## Saccharopine dehydrogenase NADP binding domain-containing protein (LOC100783753) in Glycine max

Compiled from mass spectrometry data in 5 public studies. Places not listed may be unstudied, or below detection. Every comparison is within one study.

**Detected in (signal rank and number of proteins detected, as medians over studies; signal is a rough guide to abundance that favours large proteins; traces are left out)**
alternative protein food	#640 of 4300 (1 study)
tofu	#430 of 1300 (1 study)
miso (microbial community with Glycine max)	#410 of 1200 (1 study)
root	#2000 of 5500 (1 study)
radicle	#2000 of 3100 (1 study)
seed	#2400 of 3500 (1 study)